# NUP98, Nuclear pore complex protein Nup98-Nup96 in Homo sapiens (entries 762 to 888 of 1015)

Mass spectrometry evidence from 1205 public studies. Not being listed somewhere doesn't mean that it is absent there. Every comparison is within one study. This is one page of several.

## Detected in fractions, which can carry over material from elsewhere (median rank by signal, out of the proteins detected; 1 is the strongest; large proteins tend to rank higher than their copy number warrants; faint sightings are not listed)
  engineered vascular tissue, soluble extract; rank 2400 of 8100 (1 study)

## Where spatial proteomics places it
  nucleus; NCI-H1975 cells, U2OS cells, liver, SGBS adipocytes, SGBS preadipocytes, THP-1 cells, HCT116 cells

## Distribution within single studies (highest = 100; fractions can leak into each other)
  RS4;11 cells cell surface 100, KOPN-8 cells cell surface 84, BEL-1 cells cell surface 68, EBV B lymphoblastoid cells cell surface 63, down to TOM-1 cells cell surface 32
  SU.86.86 cells 100, KYSE-270 cells 77, COR-L24 cells 55, TT cells 46
  induced pluripotent stem cells 100, iPSC-derived endothelial cells 35, HUVEC 24
  stromal vascular fraction 100, white adipose tissue 62, adipocytes 42
  fractions of neural stem cells: nucleus 100, whole 51, cytosol 38
  fractions of HEK293T cells: REEP5-positive ER membrane vesicles 100, microsomes 40, whole 38

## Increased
  colon tissue from colorectal cancer patients | colorectal cancer tumor vs adjacent normal tissue | 1.7x (n=45)
  normal human dermal fibroblasts cultured in vitro | conversion into adipocyte-like cells vs non-converted fibroblasts | 4.1x (n=6)
  human HMC3 microglial cells | narciclasine (24 h) vs DMSO | 1.7x (n=3)
  human Huh7 hepatoma cells | MERS-CoV infection (24 h) vs mock | 1.5x (n=3)
  human imBMEP-A immortalized bone marrow erythroid progenitor cells | day 7 vs day 0 of differentiation | 1.9x (n=8)
  liver tissue from patients with hepatocellular carcinoma | hepatocellular carcinoma tumor vs adjacent non-tumor tissue | 2.9x (n=124)
  formalin-fixed paraffin-embedded liver tissue from patients with hepatocellular carcinoma | lymphocyte-rich hepatocellular carcinoma vs adjacent normal tissue | 2.1x (n=13)
  human SW620 colorectal cancer cells | oxaliplatin vs untreated, both with OGT knockdown | 2.7x (n=3)
  tissue-engineered human veins | reconditioning with whole blood vs decellularized | 1.9x (n=15)

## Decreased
  human A549 lung carcinoma cells (lysate) | actinomycin D + nutlin-3a vs untreated | 3.4x (n=3)
  human ASC/TERT1 adipose-derived mesenchymal stem cells carrying an empty vector | osteogenic induction for 14 days vs growth medium (day 0), mock control cells | 1.7x (n=3)
  human cerebral organoids derived from stem cells | day 43 vs day 0 of differentiation | 1.5x (n=4)
  human cerebral organoids derived from stem cells | day 70 vs day 0 of differentiation | 1.8x (n=4)
  human cerebral organoids derived from stem cells | day 120 vs day 0 of differentiation | 2x (n=4)
  10-week cortical organoids differentiated from human induced pluripotent stem cells vs human induced pluripotent stem cells (UCLiOO017-A-1 line) | cortical organoids (IDMA medium) vs undifferentiated iPSCs | 3.5x (n=3)
  10-week cortical organoids differentiated from human induced pluripotent stem cells vs human induced pluripotent stem cells (UCLiOO017-A-1 line) | cortical organoids (BrainPhys medium) vs undifferentiated iPSCs | 5x (n=3)
  human neocortex-derived neuroepithelial stem cell cultures | 120 days of differentiation vs undifferentiated stem cells | 1.8x (n=2)
  human induced pluripotent stem cells undergoing hepatogenic differentiation | day 12 of hepatogenic differentiation vs day 0 undifferentiated | 1.9x (n=4)
  human induced pluripotent stem cells undergoing hepatogenic differentiation | day 12 of HC3X differentiation vs day 0 undifferentiated | 2.2x (n=4)
  human induced pluripotent stem cells undergoing hepatogenic differentiation | day 20 of HC3X differentiation vs day 0 undifferentiated | 2.5x (n=4)
  human hTERT RPE-1 retinal pigment epithelial cells | ionizing radiation-induced senescence vs proliferating cells | 2x (n=4)
  induced hepatocytes differentiated from human iPSCs in culture vs human induced pluripotent stem cells | induced hepatocytes vs iPSCs, both control | 1.7x (n=5)
  human hiPSC-derived Ngn2-induced neurons vs human hiPSCs | Ngn2-induced neurons (18 days) vs hiPSCs | 2.3x (n=2)
  H9 human embryonic stem cells differentiating into induced neurons by NGN2 induction | day 1 vs day 0 of neuronal differentiation | 1.4x (n=2)
  H9 human embryonic stem cells differentiating into induced neurons by NGN2 induction | day 2 vs day 0 of neuronal differentiation | 1.6x (n=2)
  H9 human embryonic stem cells differentiating into induced neurons by NGN2 induction | day 4 vs day 0 of neuronal differentiation | 2x (n=2)
  H9 human embryonic stem cells differentiating into induced neurons by NGN2 induction | day 6 vs day 0 of neuronal differentiation | 1.9x (n=2); this study has 3 more such comparisons
  human iPSC-derived NGN2-induced glial-free excitatory neurons (igNeurons) differentiated from iPSCs | 9 days of differentiation vs undifferentiated iPSCs | 1.7x (n=3)
  human iPSC-derived cardiomyocytes | day 60 vs day 5 of maturation, cTnC D65A mutant | 4.1x (n=3)
  human iPSC-derived endothelial cells vs human induced pluripotent stem cells | iPSC-derived endothelial cells (day 21) vs undifferentiated iPSCs | 2.5x (n=3)
  human KOLF2.1J iPSCs differentiated into neurons in culture | day 14 of neuronal differentiation vs undifferentiated iPSCs | 1.6x (n=5)
  human KOLF2.1J iPSCs differentiated into neurons in culture | day 21 of neuronal differentiation vs undifferentiated iPSCs | 1.7x (n=5)
  human KOLF2.1J iPSCs differentiated into neurons in culture | day 28 of neuronal differentiation vs undifferentiated iPSCs | 2.1x (n=5)
  human Ff-I01 iPSCs differentiated into hepatocyte-like cells in 2D culture | day 21 of differentiation vs day 0 iPSCs | 1.8x (n=3)
  lysosomes isolated by Lyso-IP from human K562 CRISPRi cells (total lysosomal extract) | MYLIP knockdown vs non-targeting control | 1.5x (n=3)
  lysosomes isolated by Lyso-IP from human K562 CRISPRi cells (total lysosomal extract) | ATP6V1E1 knockdown vs non-targeting control | 1.4x (n=3)
  kidney organoids differentiated from human induced pluripotent stem cells | day 34 vs day 22 of differentiation | 2x (n=3)
  human LUHMES cells differentiated towards neurons in culture | day 15 of differentiation vs day 0, wild type | 1.5x (n=3)
  human MDA-MB-231 breast cancer cells | palbociclib (7 days) vs DMSO, in serum-containing medium | 1.5x (n=2)
  human MDA-MB-231 breast cancer cells | palbociclib (7 days) vs DMSO, serum-free medium for the last 24 h | 1.3x (n=3)
  WHO grade I meningioma tumour tissue from patients | formalin-fixed paraffin-embedded vs fresh frozen preservation | 1.6x (n=8)
  primary human myotubes differentiated in culture from skeletal muscle myoblasts in serum-free medium | IGF1 supplementation vs none, day 10 of differentiation | 1.7x (n=4)
  primary human myotubes differentiated in culture from skeletal muscle myoblasts in serum-free medium | day 10 vs day 1 of differentiation, with IGF1 | 1.9x (n=4)
  human PANC-1 pancreatic cancer cells | PRLX-93936 (500 nM, 6 h) vs DMSO | 1.5x (n=2)
  human PANC-1 pancreatic cancer cells | PRLX-93936 (500 nM, 10 h) vs DMSO | 1.6x (n=3)
  human ReNcell neural stem cells differentiated into neurons | day 8 vs day 0 of neuronal induction, 2D culture | 1.3x (n=2)
  human ReNcell neural stem cells differentiated into neurons | day 18 vs day 0 of neuronal induction, 2D culture | 1.7x (n=2)
  human SH-SY5Y neuroblastoma cells | retinoic acid (7 days) vs vehicle | 5.7x (n=3)
  human WI-38 fibroblast cells | aging vs control | 1.6x

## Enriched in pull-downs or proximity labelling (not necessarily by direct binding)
  RIME pull-downs from human 42D enzalutamide-resistant prostate cancer cells | ARNTL pull-down vs IgG, enzalutamide-resistant 42D cells | 4x (n=4)
  immunoprecipitates from human chronic lymphocytic leukemia cells vs immunoprecipitates from human B-cell lysates | TCL1A antibody pull-down vs IgG isotype control | quantified only in CLL TCL1A IP (n=3)
  Strep-Tactin pull-downs from human cultured cells (parental or stably expressing tagged NUP98 fusion proteins) | NUP98 breakpoint fragment pull-down vs parental cells pull-down | quantified only in NUP98 breakpoint (n=2)
  Strep-Tactin pull-downs from human cultured cells (parental or stably expressing tagged NUP98 fusion proteins) | NUP98-HOXA9 pull-down vs parental cells pull-down | quantified only in NUP98-HOXA9 (n=2)
  streptavidin pull-downs of biotinylated proteins from cultured human epithelial cells expressing BioID2 constructs | BioID2-CRBN pull-down vs control | 32x (n=5)
  streptavidin pull-downs of biotinylated proteins from fixed human cultured cells | 45S rRNA FISH+ labeling vs control | 3.2x (n=3)
  anti-EZH2 pull-downs from human DIPG007 diffuse midline glioma cells vs anti-IgG control pull-downs from human DIPG007 diffuse midline glioma cells | EZH2 pull-down vs IgG control | 2.3x (n=3)
  streptavidin BioID pull-downs from human HEK293 T-REx Flp-In cells | BirA*-CAPAM pull-down vs NLS-BirA* | 3x (n=3)
  streptavidin pull-downs of biotinylated proteins from human Flp-In T-REx 293 cells expressing FLAG-TurboID constructs | FLAG-TurboID-UPF1 vs FLAG-TurboID alone, in SMG7 knockout cells | quantified only in UPF1 SMG7 KO (n=3)
  lncRNA RAP-MS pull-downs from human foreskin fibroblasts lytically infected with HCMV Toledo | RNA4.9 sense probe vs antisense probe | quantified only in RNA4.9 sense (n=2)
  biotinylated DNA pull-downs from nuclear extracts of human glioblastoma stem cells | IQGAP3 promoter region 1 DNA pull-down vs control pull-down | 5.5x (n=2)
  anti-GFP pull-downs from human HCT116 cells | TSR1-GFP pull-down vs untagged control | 2.9x (n=3)
  anti-GFP pull-downs from human HEK293 cells infected with ASFV | GFP-MGF360-21R pull-down vs GFP alone | 2.9x (n=3)
  GlcNAz click-chemistry pull-downs from human HEK293T cells | GlcNAz labeling vs no GlcNAz | 10x (n=3)
  human HEK293T cells, nucleus proximity-labeling samples | BmTyr with Cu labeling vs untransfected | 7.1x (n=3)
  streptavidin pull-downs of biotinylated proteins from human HEK293T cells | N-terminal BirA-PAX3-FOXO1 proximity labelling vs BirA alone | 3.4x (n=4)
  streptavidin pull-downs of biotinylated proteins from human HEK293T cells | C-terminal BirA-PAX3-FOXO1 proximity labelling vs BirA alone | 3.1x (n=4)
  anti-FLAG pull-downs from human HEK293T cells | FLAG-Nup50 (aa 1-120) pull-down vs empty vector | quantified only in FLAG-Nup50 1-120 (n=3)
  human 293T cells expressing APEX2 alone or APEX2-tagged ER exit site components | APEX2-SEC12 vs APEX2 alone, in parental cells | 3.8x (n=4)
  human 293T cells expressing APEX2 alone or APEX2-tagged ER exit site components | APEX2-SEC12 vs APEX2 alone, in TECPR2 mutant cells | 4.7x (n=4)
  human 293T cells expressing APEX2 alone or APEX2-tagged ER exit site components | APEX2-SEC23A vs APEX2 alone, in TECPR2 mutant cells | 2.7x (n=4)
  BioID streptavidin pull-downs from human HEK293T cells | TRMT112-BirA* pull-down vs eGFP-BirA* | 3.1x (n=5)
  human HEK293T cells expressing EMC3-mScarlet epitope-tag constructs | ER-tag anti-HA IP vs control-tag IP | quantified only in ER IP (n=3)
  streptavidin pull-downs of biotinylated proteins from human Jurkat T cells | Kv1.3-TurboID fusion pull-down vs non-TurboID control pull-down | 3.3x (n=3)
  RIME pull-downs from human LNCaP prostate cancer cells | ARNTL pull-down vs IgG, cells in FBS | 3.1x (n=4)
  RIME pull-downs from human LNCaP prostate cancer cells | ARNTL pull-down vs IgG, cells treated with enzalutamide for 48 h | 2.7x (n=4)
  streptavidin BioID pull-downs from human LX-2 hepatic stellate cells | BirA-YAP pull-down vs BirA empty | quantified only in BirA-YAP (n=3)
  streptavidin BioID pull-downs from human LX-2 hepatic stellate cells | BirA-TAZ pull-down vs BirA empty | quantified only in BirA-TAZ (n=3)
  streptavidin pull-downs of newly synthesized extracellular matrix proteins from human NCI-H358 lung carcinoma cells grown in decellularized rat lung scaffolds | Ac4GalNAz-labelled pull-down vs vehicle (DMSO) pull-down | 8x (n=3)
  streptavidin pull-downs of newly synthesized extracellular matrix proteins from human NCI-H358 lung carcinoma cell tumoroids | Ac4GalNAz-labelled pull-down vs vehicle (DMSO) pull-down | 3.4x (n=4)
  anti-V5 pull-downs from human OVCAR5 ovarian cancer cells | V5-CT45 pull-down vs V5 alone | quantified only in OVCAR5 V5-CT45 (n=3)
  BioID proximity-labelled proteins from human T-REx HEK293 cells | NS5 BioID vs negative control | 7x (n=4)
  streptavidin pull-downs of biotinylated proteins from human U87-MG cells expressing doxycycline-induced MX2 constructs with TurboID | MX2-TurboID fusion vs TurboID released from MX2 (T2A control), no interferon | 3.9x (n=4)
  streptavidin pull-downs of biotinylated proteins from human U87-MG cells expressing doxycycline-induced MX2 constructs with TurboID | MX2-TurboID fusion vs TurboID released from MX2 (T2A control), both infected with HSV-1 | 4.3x (n=4)

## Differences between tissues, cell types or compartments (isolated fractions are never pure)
  Homo sapiens | primary adipocytes vs stromal vascular fraction | 1.9x lower (n=7)
  Homo sapiens CD4+ T cells | nucleus vs cytosol, resting cells | 5.5x higher (n=3)
  cortical brain tissue of healthy adult humans | isolated cerebral vessels vs bulk cortical tissue | 8x higher (n=4)
  Homo sapiens cultured cells | nucleus vs cytoplasm in mock-infected cells | 130x higher (n=4)
  conditioned medium of human DiFi colorectal cancer cells | exomeres vs extracellular vesicle pellet, 2D culture | 4x lower (n=3)
  conditioned medium of human DiFi colorectal cancer cells | supermeres vs extracellular vesicle pellet, 2D culture | quantified only in EV pellet 2D (n=3)
  laser-capture microdissected formalin-fixed lung tissue from humans | fibroblastic foci vs IPF alveoli | 330x lower (n=12)
  Homo sapiens foreskin fibroblasts | nuclear vs cytoplasmic fraction, mock-infected | 20x higher (n=3)
  Homo sapiens HEK293F cells | nuclear fraction vs cytoplasmic fraction | 21x higher (n=4)
  Homo sapiens | HUVECs vs iPSCs | 3.5x lower (n=3)
  Homo sapiens iPSC-derived cortical neurons | neurites vs somata, wild-type ZNF804A | 2.4x lower (n=5)
  extracellular vesicles from conditioned medium of human Jurkat cells | 100,000 g pellet vs 10,000 g pellet | 1.8x lower (n=3)
  Homo sapiens | liver sinusoidal endothelial cells vs hepatocytes | 2.3x higher (n=3)
  Homo sapiens | MCF-7 vs HEK293 cells | 1.7x lower (n=3)
  extracellular vesicles from human MDA-MB-231 breast cancer cells | MoVes vs small EVs | 2x lower (n=3)
  human neural stem cells | nucleus vs whole cell input | 1.9x higher (n=4)
  human neural stem cells | nucleus vs cytosol | 2.6x higher (n=4)
  Homo sapiens | PC3 vs 22RV1 cells, both vehicle controls in full medium | 1.5x lower (n=2)
  Homo sapiens | RKO cells vs iPSCs | 1.4x lower (n=3)

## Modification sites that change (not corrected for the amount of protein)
  K1122 acetylation (P52948): human HAP1 cells | HDAC3 knockout with catalytically inactive HDAC3 vs wild type | 1.3x higher (n=3)
  S1014 phosphorylation (P52948): human PANC-1 pancreatic carcinoma cells | vvDD-IL2 vaccinia virus infection vs mock | 1.6x higher (n=4)
  S1018 phosphorylation (P52948): human HCT116 cells | Salmonella infection (30 min) vs uninfected | 3.6x higher (n=3)
  S1018 phosphorylation (P52948): human HCT116 cells | Salmonella infection (2 h) vs uninfected | 2.2x higher (n=3)
  S1018 phosphorylation (P52948): human retinal pigment epithelial cells | okadaic acid vs untreated | 2.1x higher (n=3)
  S1023 phosphorylation (P52948): human cardiac myocytes (HCM) in culture | 10% serum (10 min) vs untreated | 2.1x lower (n=4)
  S1023 phosphorylation (P52948): human DLD-1 cells | 10% serum (10 min) vs untreated | 1.7x lower (n=4)
  S1023 phosphorylation (P52948): human MCF-7 breast cancer cells | FGF4 (1 h) vs untreated | 2.3x lower (n=3)
  S1023 phosphorylation (P52948): human RPE1 epithelial cells | DYRK1B-SFB overexpression (doxycycline, 36 h) vs DYRK1B control line | 1.6x lower (n=2)
  S1023 phosphorylation (P52948): human RPE-1 retinal pigment epithelial cells | DYRK1A(WT)-SFB overexpression vs parental | 2.8x lower (n=4)
  S1023 phosphorylation (P52948): human RPE-1 retinal pigment epithelial cells | kinase-dead DYRK1A(K188R)-SFB vs wild-type DYRK1A-SFB overexpression | 2.4x higher (n=4)
  S1028 phosphorylation (P52948): human BL-2 Burkitt lymphoma cells | 30 min anti-IgM stimulation vs unstimulated, both with DMSO solvent | 1.6x higher (n=2)
  S1028 phosphorylation (P52948): human NCI-H358 lung cancer cells | MRTX1257 (72 h) vs DMSO | 1.4x lower (n=4)
  S1028 phosphorylation (P52948): human Jurkat T cells | activation for 15 min vs unstimulated | 1.7x higher (n=3)
  S1028 phosphorylation (P52948): human Jurkat T cells | activation for 18 h vs unstimulated | 1.6x higher (n=3)
  S1028 phosphorylation (P52948): human RPE1 epithelial cells | DYRK1B-SFB overexpression (doxycycline, 36 h) vs DYRK1B control line | 1.4x lower (n=2)
  S1028 phosphorylation (P52948): human skin-derived mast cells cultured from skin | SCF (8 min) vs untreated | 2.3x higher (n=3)